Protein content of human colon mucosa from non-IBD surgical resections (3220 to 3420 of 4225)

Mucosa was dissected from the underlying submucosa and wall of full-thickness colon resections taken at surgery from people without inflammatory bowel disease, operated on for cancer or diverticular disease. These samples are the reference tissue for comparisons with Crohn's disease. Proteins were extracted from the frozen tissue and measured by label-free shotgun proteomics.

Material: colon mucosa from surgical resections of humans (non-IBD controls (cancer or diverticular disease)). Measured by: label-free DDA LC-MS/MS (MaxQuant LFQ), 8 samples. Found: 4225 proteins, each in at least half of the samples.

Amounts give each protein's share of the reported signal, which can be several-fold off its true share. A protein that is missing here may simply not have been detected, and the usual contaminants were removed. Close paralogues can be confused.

3220. GIT1, ARF GTPase-activating protein GIT1 [11 ppm]
3221. RBBP9, Serine hydrolase RBBP9 [11 ppm, found in 6 of 8]
3222. SMARCD2, SWI/SNF-related matrix-associated actin-dependent regulator of chromatin subfamily D member 2 [11 ppm, found in 6 of 8]
3223. RNASE4, Ribonuclease 4 [11 ppm, found in 7 of 8]
3224. EIF2B4, Translation initiation factor eIF2B subunit delta [11 ppm]
3225. DPP9, Dipeptidyl peptidase 9 [11 ppm, found in 7 of 8]
3226. STAMBP, STAM-binding protein [11 ppm]
3227. NDUFAF4, NADH dehydrogenase [ubiquinone] 1 alpha subcomplex assembly factor 4 [11 ppm, found in 7 of 8]
3228. ODR4, Protein odr-4 homolog [11 ppm]
3229. FKBP10, Peptidyl-prolyl cis-trans isomerase FKBP10 [11 ppm]
3230. PDK1, [Pyruvate dehydrogenase (acetyl-transferring)] kinase isozyme 1, mitochondrial [11 ppm]
3231. CIAO1, Probable cytosolic iron-sulfur protein assembly protein CIAO1 [11 ppm]
3232. AKAP8, A-kinase anchor protein 8 [11 ppm, found in 7 of 8]
3233. ENSP00000416641 [11 ppm, found in 7 of 8]
3234. TBCE, Tubulin-specific chaperone E [11 ppm]
3235. ZCCHC8, Zinc finger CCHC domain-containing protein 8 [11 ppm, found in 7 of 8]
3236. GNPAT, Dihydroxyacetone phosphate acyltransferase [11 ppm]
3237. BRCC3, Lys-63-specific deubiquitinase BRCC36 [11 ppm, found in 7 of 8]
3238. A1CF, APOBEC1 complementation factor [11 ppm]
3239. NEDD4L, E3 ubiquitin-protein ligase NEDD4-like [11 ppm]
3240. RTCA, RNA 3'-terminal phosphate cyclase [11 ppm]
3241. DNAJC1, DnaJ homolog subfamily C member 1 [11 ppm, found in 7 of 8]
3242. NXPE4, NXPE family member 4 [11 ppm, found in 6 of 8]
3243. MECR, Enoyl-[acyl-carrier-protein] reductase, mitochondrial [11 ppm, found in 7 of 8]
3244. WASHC4, WASH complex subunit 4 [11 ppm]
3245. CCDC43, Coiled-coil domain-containing protein 43 [11 ppm, found in 7 of 8]
3246. WDR18, WD repeat-containing protein 18 [11 ppm, found in 6 of 8]
3247. ATP6V1D, V-type proton ATPase subunit D [11 ppm]
3248. FCSK, L-fucose kinase [10 ppm]
3249. CPSF2, Cleavage and polyadenylation specificity factor subunit 2 [10 ppm]
3250. FIS1, Mitochondrial fission 1 protein [10 ppm]
3251. KDM3B, Lysine-specific demethylase 3B [10 ppm]
3252. ENSP00000359612 [10 ppm]
3253. RPF2, Ribosome production factor 2 homolog [10 ppm]
3254. OXSM, 3-oxoacyl-[acyl-carrier-protein] synthase, mitochondrial [10 ppm, found in 7 of 8]
3255. TRIP12, E3 ubiquitin-protein ligase TRIP12 [10 ppm]
3256. ELP1, Elongator complex protein 1 [10 ppm]
3257. ENSP00000313731 [10 ppm]
3258. RABAC1, Prenylated Rab acceptor protein 1 [10 ppm, found in 6 of 8]
3259. PACS1, Phosphofurin acidic cluster sorting protein 1 [10 ppm]
3260. LCLAT1, Lysocardiolipin acyltransferase 1 [10 ppm, found in 7 of 8]
3261. RAE1, mRNA export factor RAE1 [10 ppm, found in 7 of 8]
3262. HTT, Huntingtin [10 ppm]
3263. PSAT1, Phosphoserine aminotransferase [10 ppm, found in 7 of 8]
3264. STBD1, Starch-binding domain-containing protein 1 [10 ppm, found in 6 of 8]
3265. POLR2E, DNA-directed RNA polymerases I, II, and III subunit RPABC1 [10 ppm]
3266. ATP5PF, ATP synthase peripheral stalk subunit F6, mitochondrial [10 ppm, found in 7 of 8]
3267. MAP2K3, Dual specificity mitogen-activated protein kinase kinase 3 [10 ppm]
3268. BPHL, Serine hydrolase BPHL [10 ppm, found in 5 of 8]
3269. WASHC3, WASH complex subunit 3 [10 ppm]
3270. NUDT16, U8 snoRNA-decapping enzyme [10 ppm]
3271. OGA, Protein O-GlcNAcase [10 ppm]
3272. COX11, Cytochrome c oxidase assembly protein COX11, mitochondrial [10 ppm, found in 7 of 8]
3273. STK26, Serine/threonine-protein kinase 26 [10 ppm]
3274. KIF2A, Kinesin-like protein KIF2A [10 ppm, found in 7 of 8]
3275. OGT, UDP-N-acetylglucosamine--peptide N-acetylglucosaminyltransferase 110 kDa subunit [10 ppm]
3276. CTTNBP2NL, CTTNBP2 N-terminal-like protein [10 ppm, found in 7 of 8]
3277. SUPT6H, Transcription elongation factor SPT6 [10 ppm, found in 7 of 8]
3278. CD109, CD109 antigen [10 ppm]
3279. PPM1F, Protein phosphatase 1F [10 ppm]
3280. SUSD2, Sushi domain-containing protein 2 [9.9 ppm]
3281. TXNDC9, Thioredoxin domain-containing protein 9 [9.9 ppm]
3282. PLEK, Pleckstrin [9.9 ppm, found in 7 of 8]
3283. ZC3H11A, Zinc finger CCCH domain-containing protein 11A [9.9 ppm]
3284. SLC27A4, Long-chain fatty acid transport protein 4 [9.9 ppm]
3285. ANKS1A, Ankyrin repeat and SAM domain-containing protein 1A [9.9 ppm]
3286. NAT1, Arylamine N-acetyltransferase 1 [9.9 ppm]
3287. STK38, Serine/threonine-protein kinase 38 [9.9 ppm]
3288. ZNF638, Zinc finger protein 638 [9.9 ppm]
3289. MIPEP, Mitochondrial intermediate peptidase [9.9 ppm]
3290. GIGYF2, GRB10-interacting GYF protein 2 [9.8 ppm]
3291. FGD4, FYVE, RhoGEF and PH domain-containing protein 4 [9.8 ppm]
3292. ABCA8, ABC-type organic anion transporter ABCA8 [9.8 ppm]
3293. ERI3, ERI1 exoribonuclease 3 [9.8 ppm, found in 5 of 8]
3294. SKIC2, Superkiller complex protein 2 [9.8 ppm]
3295. CTH, Cystathionine gamma-lyase [9.8 ppm]
3296. DHCR24, Delta(24)-sterol reductase [9.8 ppm]
3297. TBC1D5, TBC1 domain family member 5 [9.7 ppm]
3298. PDLIM2, PDZ and LIM domain protein 2 [9.7 ppm, found in 7 of 8]
3299. ARHGEF10L, Rho guanine nucleotide exchange factor 10-like protein [9.7 ppm]
3300. ARFRP1, ADP-ribosylation factor-related protein 1 [9.7 ppm, found in 6 of 8]
3301. TAPBPL, Tapasin-related protein [9.7 ppm, found in 7 of 8]
3302. EXOSC9, Exosome complex component RRP45 [9.7 ppm]
3303. CCDC12, Coiled-coil domain-containing protein 12 [9.7 ppm]
3304. HOOK2, Protein Hook homolog 2 [9.7 ppm]
3305. ARMT1, Damage-control phosphatase ARMT1 [9.7 ppm, found in 7 of 8]
3306. TATDN1, Deoxyribonuclease TATDN1 [9.7 ppm]
3307. ARFGAP1, ADP-ribosylation factor GTPase-activating protein 1 [9.7 ppm]
3308. RRP12, RRP12-like protein [9.6 ppm, found in 5 of 8]
3309. LYRM7, Complex III assembly factor LYRM7 [9.6 ppm, found in 5 of 8]
3310. EMC7, Endoplasmic reticulum membrane protein complex subunit 7 [9.6 ppm]
3311. PDPR, Pyruvate dehydrogenase phosphatase regulatory subunit, mitochondrial [9.6 ppm, found in 7 of 8]
3312. VPS18, Vacuolar protein sorting-associated protein 18 homolog [9.6 ppm]
3313. RRAGA/RRAGB, Ras-related GTP-binding protein A [9.5 ppm, found in 7 of 8]
3314. DUSP23, Dual specificity protein phosphatase 23 [9.5 ppm, found in 7 of 8]
3315. ENSP00000414318 [9.5 ppm, found in 7 of 8]
3316. TMEM179B, Transmembrane protein 179B [9.5 ppm]
3317. KPNA2, Importin subunit alpha-1 [9.5 ppm, found in 7 of 8]
3318. HK3, Hexokinase-3 [9.5 ppm, found in 6 of 8]
3319. ABI3, ABI gene family member 3 [9.5 ppm, found in 7 of 8]
3320. ITGA4, Integrin alpha-4 [9.5 ppm, found in 7 of 8]
3321. DENND4C, DENN domain-containing protein 4C [9.4 ppm, found in 6 of 8]
3322. COQ3, Ubiquinone biosynthesis O-methyltransferase, mitochondrial [9.4 ppm]
3323. TRIM21, E3 ubiquitin-protein ligase TRIM21 [9.4 ppm, found in 6 of 8]
3324. NCF1, Neutrophil cytosol factor 1 [9.4 ppm]
3325. PFDN4, Prefoldin subunit 4 [9.4 ppm, found in 7 of 8]
3326. PLXDC2, Plexin domain-containing protein 2 [9.4 ppm, found in 7 of 8]
3327. ENOPH1, Enolase-phosphatase E1 [9.4 ppm]
3328. RHEB, GTP-binding protein Rheb [9.4 ppm]
3329. CHP2, Calcineurin B homologous protein 2 [9.4 ppm, found in 7 of 8]
3330. SIGIRR, Single Ig IL-1-related receptor [9.4 ppm, found in 7 of 8]
3331. MMGT1, ER membrane protein complex subunit 5 [9.4 ppm, found in 6 of 8]
3332. COG1, Conserved oligomeric Golgi complex subunit 1 [9.3 ppm, found in 7 of 8]
3333. VPS33A, Vacuolar protein sorting-associated protein 33A [9.3 ppm]
3334. OVCA2, Esterase OVCA2 [9.3 ppm, found in 7 of 8]
3335. MRPL2, Large ribosomal subunit protein uL2m [9.3 ppm, found in 7 of 8]
3336. INTS7, Integrator complex subunit 7 [9.3 ppm, found in 4 of 8]
3337. IGKV1-6, Immunoglobulin kappa variable 1-6 [9.3 ppm]
3338. EMC3, ER membrane protein complex subunit 3 [9.2 ppm, found in 7 of 8]
3339. PDE5A, cGMP-specific 3',5'-cyclic phosphodiesterase [9.2 ppm]
3340. SNF8, Vacuolar-sorting protein SNF8 [9.2 ppm]
3341. RPA3, Replication protein A 14 kDa subunit [9.2 ppm, found in 6 of 8]
3342. UBL4A, Ubiquitin-like protein 4A [9.2 ppm, found in 6 of 8]
3343. CFP, Properdin [9.2 ppm, found in 6 of 8]
3344. SNAPIN, SNARE-associated protein Snapin [9.2 ppm]
3345. MPP1, 55 kDa erythrocyte membrane protein [9.2 ppm]
3346. EIF2B3, Translation initiation factor eIF2B subunit gamma [9.2 ppm, found in 5 of 8]
3347. BIN2, Bridging integrator 2 [9.1 ppm, found in 7 of 8]
3348. UBE4A, Ubiquitin conjugation factor E4 A [9.1 ppm, found in 7 of 8]
3349. LSM14A, Protein LSM14 homolog A [9.1 ppm, found in 7 of 8]
3350. CHGB, Secretogranin-1 [9.1 ppm]
3351. AUP1, Lipid droplet-regulating VLDL assembly factor AUP1 [9.1 ppm]
3352. NOP2, 28S rRNA (cytosine(4447)-C(5))-methyltransferase [9.1 ppm]
3353. ACTR1B, Beta-centractin [9.1 ppm, found in 7 of 8]
3354. ABHD16A, Phosphatidylserine lipase ABHD16A [9.1 ppm]
3355. NAA50, N-alpha-acetyltransferase 50 [9.1 ppm]
3356. TRIM2, Tripartite motif-containing protein 2 [9 ppm]
3357. NUBPL, Iron-sulfur cluster transfer protein NUBPL [9 ppm, found in 7 of 8]
3358. CRABP1, Cellular retinoic acid-binding protein 1 [9 ppm, found in 6 of 8]
3359. CDCP1, CUB domain-containing protein 1 [9 ppm]
3360. DPYD, Dihydropyrimidine dehydrogenase [NADP(+)] [9 ppm]
3361. ASF1A, Histone chaperone ASF1A [9 ppm, found in 7 of 8]
3362. NEMF, Ribosome quality control complex subunit NEMF [9 ppm, found in 6 of 8]
3363. ACYP2, Acylphosphatase-2 [9 ppm]
3364. RAI14, Ankycorbin [9 ppm]
3365. NLN, Neurolysin, mitochondrial [9 ppm]
3366. BUD31, Protein BUD31 homolog [9 ppm]
3367. USP24, Ubiquitin carboxyl-terminal hydrolase 24 [9 ppm]
3368. MINDY1, Ubiquitin carboxyl-terminal hydrolase MINDY-1 [9 ppm, found in 5 of 8]
3369. TPPP, Tubulin polymerization-promoting protein [8.9 ppm, found in 6 of 8]
3370. ENSP00000475301 [8.9 ppm]
3371. DHTKD1, 2-oxoadipate dehydrogenase complex component E1 [8.9 ppm]
3372. HEATR1, HEAT repeat-containing protein 1 [8.9 ppm]
3373. IK, Protein Red [8.9 ppm]
3374. STAM, Signal transducing adapter molecule 1 [8.9 ppm, found in 7 of 8]
3375. TRAPPC11, Trafficking protein particle complex subunit 11 [8.9 ppm, found in 5 of 8]
3376. NR2C2AP, Nuclear receptor 2C2-associated protein [8.9 ppm]
3377. ENSP00000224181 [8.9 ppm]
3378. CNOT9, CCR4-NOT transcription complex subunit 9 [8.9 ppm]
3379. TMEM245, Transmembrane protein 245 [8.9 ppm]
3380. PODXL, Podocalyxin [8.8 ppm]
3381. KALRN, Kalirin [8.8 ppm]
3382. HBS1L, HBS1-like protein [8.8 ppm]
3383. BCAS2, Pre-mRNA-splicing factor SPF27 [8.8 ppm, found in 5 of 8]
3384. ADAM9, Disintegrin and metalloproteinase domain-containing protein 9 [8.8 ppm]
3385. RRP1, Ribosomal RNA processing protein 1 homolog A [8.8 ppm]
3386. MGAT1, Alpha-1,3-mannosyl-glycoprotein 2-beta-N-acetylglucosaminyltransferase [8.8 ppm, found in 7 of 8]
3387. CLASP2, CLIP-associating protein 2 [8.8 ppm]
3388. IPO4, Importin-4 [8.8 ppm]
3389. RIPK3, Receptor-interacting serine/threonine-protein kinase 3 [8.8 ppm, found in 7 of 8]
3390. GNB4, Guanine nucleotide-binding protein subunit beta-4 [8.8 ppm, found in 5 of 8]
3391. ENSP00000452145 [8.8 ppm, found in 7 of 8]
3392. NELFA, Negative elongation factor A [8.8 ppm, found in 7 of 8]
3393. ARHGAP27, Rho GTPase-activating protein 27 [8.7 ppm, found in 7 of 8]
3394. DOCK8, Dedicator of cytokinesis protein 8 [8.7 ppm, found in 4 of 8]
3395. MB, Myoglobin [8.7 ppm, found in 4 of 8]
3396. CHMP5, Charged multivesicular body protein 5 [8.7 ppm, found in 6 of 8]
3397. PTK2, Focal adhesion kinase 1 [8.7 ppm]
3398. GAR1, H/ACA ribonucleoprotein complex subunit 1 [8.7 ppm, found in 6 of 8]
3399. CIAO2A, Cytosolic iron-sulfur assembly component 2A [8.7 ppm, found in 7 of 8]
3400. EXOC3, Exocyst complex component 3 [8.7 ppm, found in 7 of 8]
3401. PRXL2B, Prostamide/prostaglandin F synthase [8.7 ppm, found in 5 of 8]
3402. GTF2F1, General transcription factor IIF subunit 1 [8.7 ppm, found in 7 of 8]
3403. NUBP1, Cytosolic Fe-S cluster assembly factor NUBP1 [8.7 ppm]
3404. DPAGT1, UDP-N-acetylglucosamine--dolichyl-phosphate N-acetylglucosaminephosphotransferase [8.6 ppm, found in 6 of 8]
3405. VPS33B, Vacuolar protein sorting-associated protein 33B [8.6 ppm]
3406. SLC35A2, UDP-galactose translocator [8.6 ppm, found in 7 of 8]
3407. RRM1, Ribonucleoside-diphosphate reductase large subunit [8.6 ppm, found in 7 of 8]
3408. ANG, Angiogenin [8.6 ppm, found in 7 of 8]
3409. ST6GALNAC6, Alpha-N-acetylgalactosaminide alpha-2,6-sialyltransferase 6 [8.6 ppm, found in 5 of 8]
3410. TMEM87B, Transmembrane protein 87B [8.6 ppm, found in 6 of 8]
3411. RING1, E3 ubiquitin-protein ligase RING1 [8.5 ppm]
3412. UFSP2, Ufm1-specific protease 2 [8.5 ppm]
3413. MMS19, MMS19 nucleotide excision repair protein homolog [8.5 ppm]
3414. PTPRA, Receptor-type tyrosine-protein phosphatase alpha [8.5 ppm]
3415. VMA22, Vacuolar ATPase assembly protein VMA22 [8.5 ppm, found in 4 of 8]
3416. SDC4, Syndecan-4 [8.5 ppm, found in 6 of 8]
3417. MRPL18, Large ribosomal subunit protein uL18m [8.5 ppm]
3418. NCF4, Neutrophil cytosol factor 4 [8.5 ppm]
3419. OTC, Ornithine transcarbamylase, mitochondrial [8.5 ppm, found in 7 of 8]
3420. CUL4B, Cullin-4B [8.5 ppm, found in 7 of 8]